## Slc25a25 (Mitochondrial adenyl nucleotide antiporter SLC25A25), Rattus norvegicus

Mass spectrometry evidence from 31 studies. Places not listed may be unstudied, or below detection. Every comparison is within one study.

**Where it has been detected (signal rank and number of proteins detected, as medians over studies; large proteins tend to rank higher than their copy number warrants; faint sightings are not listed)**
- spinal dorsal horn — #330 of 1700 (1 study)
- lateral septum — #1100 of 3800 (1 study)
- spinal cord — #1400 of 5500 (4 studies, 870 to 1500)
- nucleus accumbens — #1600 of 5900 (2 studies, 1400 to 1800)
- trigeminal ganglion — #1800 of 4800 (1 study)
- cerebellar white matter — #1900 of 4900 (1 study)
- atrial cardiomyocytes — #1900 of 4400 (1 study)
- cerebellum molecular layer — #2100 of 5100 (1 study)
- hippocampus — #2200 of 5600 (5 studies, 1200 to 2800)
- brain — #1900 of 3900 (3 studies, 1300 to 2500)
- medial amygdala — #2400 of 4500 (1 study)
- neocortex — #2100 of 3300 (1 study)
- liver — #2200 of 3700 (4 studies, 1500 to 2700)
- kidney — #3200 of 7300 (3 studies, 1200 to 4600)
- INS-1 832/13 cells — #2100 of 3200 (1 study)
- frontal cortex — #2900 of 5800 (2 studies, 2300 to 3400)
- INS-1E cells — #4000 of 10000 (1 study)
- medial prefrontal cortex — #3100 of 4500 (1 study)
- neurointermediate lobe of pituitary — #4000 of 7400 (2 studies, 3200 to 4900)
- left atrium — #3600 of 5600 (1 study)
- heart — #4300 of 6700 (1 study)

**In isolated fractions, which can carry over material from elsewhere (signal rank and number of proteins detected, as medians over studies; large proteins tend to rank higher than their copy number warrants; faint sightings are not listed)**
- hippocampus, synaptoneurosomes — #1100 of 3800 (1 study)
- INS-1E cells, membranes — #2100 of 9300 (1 study)

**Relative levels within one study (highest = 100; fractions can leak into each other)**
- fractions of INS-1E cells: membranes 100, nucleus 47, whole 40, cytoplasm 4

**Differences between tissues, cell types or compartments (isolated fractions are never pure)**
- Rattus norvegicus INS-1E cells; cytoplasm vs total lysate: 13x lower (n=3)
- Rattus norvegicus INS-1E cells; membrane fraction vs total lysate: 2x higher (n=3)